**Enterococcus faecalis citX – citrate lyase holo- [lcl]**

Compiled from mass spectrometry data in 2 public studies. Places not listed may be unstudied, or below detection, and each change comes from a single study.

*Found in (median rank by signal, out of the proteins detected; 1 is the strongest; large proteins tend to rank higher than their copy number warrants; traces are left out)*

• cultured cells; rank 1100 of 1700 (1 study)

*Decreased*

• Enterococcus faecalis OG1RF cultures in BHI broth; 4 h vs 1 h after dilution into fresh BHI: 2.1x (n=3)
• Enterococcus faecalis OG1RF cultures in BHI broth; 6 h vs 1 h after dilution into fresh BHI: 1.4x (n=3)